**NIT4 (Bifunctional nitrilase/nitrile hydratase NIT4) in Oryza sativa [Q6H849]**

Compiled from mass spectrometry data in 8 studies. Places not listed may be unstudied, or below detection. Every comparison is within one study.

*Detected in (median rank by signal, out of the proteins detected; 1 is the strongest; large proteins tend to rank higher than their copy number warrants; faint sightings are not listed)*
leaf (Oryza sativa with Magnaporthe oryzae) [no. 1100 of 2300 (1 study)]
leaf [no. 2100 of 6800 (6 studies, 910 to 5000)]
seed [no. 2000 of 6000 (1 study)]
shoot (Oryza sativa with Rhizoctonia solani) [no. 2100 of 4300 (1 study)]
shoot [no. 2200 of 4300 (1 study)]
seedling [no. 2700 of 4200 (1 study)]